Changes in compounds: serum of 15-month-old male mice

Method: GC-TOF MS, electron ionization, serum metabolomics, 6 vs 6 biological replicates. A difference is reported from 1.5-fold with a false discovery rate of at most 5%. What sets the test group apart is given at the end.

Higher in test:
name	factor	replicates_agreeing
Palmitoleic acid	3.8x	6/6
p-Tolyl glucuronide	3.5x	6/6
Oleic acid	2.8x	6/6
3-Hydroxybutyric acid	2.8x	6/6
N-Acetylglycine	2.7x	6/6
Linoleic acid	2.4x	6/6
Allantoic acid	2.4x	6/6
Uracil	2.2x	6/6
Mannose	2.1x	6/6
2,3-Dihydroxybutanoic acid	1.9x	6/6
Myristic acid	1.7x	6/6
2-Hydroxybutyric acid	1.7x	5/6
Pseudouridine	1.6x	5/6
Isothreonic acid	1.6x	6/6
Phosphate	1.6x	6/6
Galacturonic acid	1.6x	6/6
Isocitric acid	1.5x	6/6
Arachidonic acid	1.5x	6/6
Fucose	1.5x	6/6

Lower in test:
metabolite	factor	replicates_agreeing
Hydrocinnamic acid	3.4x	6/6
Inosine	3.3x	6/6
Pinitol	2.9x	5/6
Glycerol 3-galactoside	2.9x	6/6
Hippuric acid	2.6x	6/6
Proline	2.6x	6/6
Gluconic acid	2.2x	6/6
Threonine	2.2x	6/6
Tyrosine	2.2x	6/6
MG 18:1	2.1x	6/6
Methionine	2x	6/6
Serine	1.8x	6/6
Ornithine	1.7x	6/6
Valine	1.7x	6/6
Tryptophan	1.6x	6/6
Phenylalanine	1.6x	6/6
Aspartic acid	1.6x	6/6
Ribose	1.5x	6/6

What differed: 4 h fast vs fed, SIRT6 overexpression. This comparison uses serum from 15-month-old male mice overexpressing SIRT6, an NAD+-dependent deacylase involved in glucose and lipid homeostasis. Samples were taken after a 4 h morning fast and in the fed state from the same animals.

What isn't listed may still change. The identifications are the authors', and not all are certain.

Free palmitoleic, oleic, linoleic and myristic acid rise along with 3-hydroxybutyrate, indicating that fat mobilization begins within hours of food withdrawal. Hydrocinnamic and hippuric acid, both products of gut microbial metabolism of dietary phenolics, decline together with several amino acids and inosine.